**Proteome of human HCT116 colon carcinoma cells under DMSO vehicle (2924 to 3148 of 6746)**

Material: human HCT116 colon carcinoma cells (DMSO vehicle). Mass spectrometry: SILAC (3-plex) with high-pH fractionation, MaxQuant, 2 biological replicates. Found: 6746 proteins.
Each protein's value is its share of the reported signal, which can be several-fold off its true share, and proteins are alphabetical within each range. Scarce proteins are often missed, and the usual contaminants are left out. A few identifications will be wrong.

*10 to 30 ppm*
* ACSL1
* ADIRF
* AKAP13
* ALG5
* AMFR
* ARID2
* ARL2
* ARMC6
* ASCC2
* ASS1
* ATP6AP2
* ATP6V1F
* ATRX
* BAX
* BDH1
* BICD2
* BLM
* BRD4
* C11orf68
* C2orf69
* CARHSP1
* CBX8
* CCZ1
* CDC16
* CDC34
* CDCA8
* CENPF
* CFAP298
* CHMP3
* CLDND1
* CNOT2
* CNPY3
* COG7
* COMMD4
* COX15
* CREBBP
* CTCF
* CTSZ
* CUTA
* CWC15
* CYB5A
* DAXX
* DBT
* DCTN3
* DDB2
* DDX28
* DHX8
* DPF2
* DPY19L1
* DR1
* DUSP12
* DUSP3
* EHBP1L1
* EIF2B3
* EMC2
* ENDOD1
* EPS15
* EREG
* ERGIC1
* ERGIC3
* ERRFI1
* FAM83H
* FBXO7
* FHOD1
* FKBP8
* FLYWCH2
* FMR1
* FOXRED1
* FRYL
* FTH1
* FUCA2
* GABARAPL2
* GALNT2
* GATB
* GINS3
* GINS4
* GLYR1
* GNPNAT1
* GPD1L
* GPN1
* GSDMD
* GSK3B
* hCG_1984214
* HDDC2
* HEATR3
* HEATR6
* HIF1AN
* HOOK1
* HSPA12A
* HSPA13
* IFT25
* IKBIP
* INTS14
* INTS4
* INTS6
* IRF2BP2
* IRS1
* JUNB
* KDM2A
* KIAA1671
* KIAA2013
* KIF15
* KIF20A
* KIN
* KLHDC4
* LAMTOR5
* LANCL1
* LYPLAL1
* LYRM7
* MAVS
* MBOAT7
* MED1
* MED15
* METTL13
* MFN2
* MMGT1
* MRFAP1
* MRPL18
* MRPS10
* MRPS14
* MRPS6
* MT-ATP6
* MTIF2
* MTUS1
* NAGK
* NAPA
* NAPG
* NARS2
* NCBP2
* NDC80
* NDUFA2
* NDUFB11
* NDUFB3
* NDUFS5
* NDUFS7
* NEK9
* NT5C
* OSBPL11
* OTUD4
* P4HA2
* PALM2AKAP2
* PAPD5
* PAWR
* PCLAF
* PDCD4
* PHF3
* PHLDA2
* PIK3C2A
* PIK3C3
* PIN4
* PINX1
* POLR2D
* POLR3C
* PPM1A
* PPP1R14B
* PRKAG1
* PTER
* PUM2
* PURB
* QRSL1
* RAB3D
* RAB4A
* RAB5A
* RABL6
* RBFOX2
* RBM47
* RBPJ
* RCOR1
* RIDA
* RIOK2
* RMDN3
* RNGTT
* RPAP1
* RPS19BP1
* RPUSD2
* RRM2B
* RRP7A
* RTN3
* RWDD1
* SCAF11
* SCARB2
* SEPTIN8
* SH2D4A
* SLC27A4
* SMG9
* SNAP29
* SNIP1
* SOAT1
* SPC24
* SPEN
* SRP19
* SRPK2
* STX7
* SUPT4H1
* SWAP70
* SYNE1
* SYNE2
* TACO1
* TAF2
* TBC1D10B
* TBC1D9B
* THG1L
* TMED4
* TMEM165
* TMEM209
* TMTC3
* TONSL
* TRIP11
* TTI2
* TXN2
* UBE2G1
* UBP1
* UFSP2
* USP19
* USP3
* VAT1L
* VRK2
* VTI1A
* WDR70
* WRAP53
* XPC
* ZC3H4
* ZC3H7B
* ZNF185
* ZNHIT6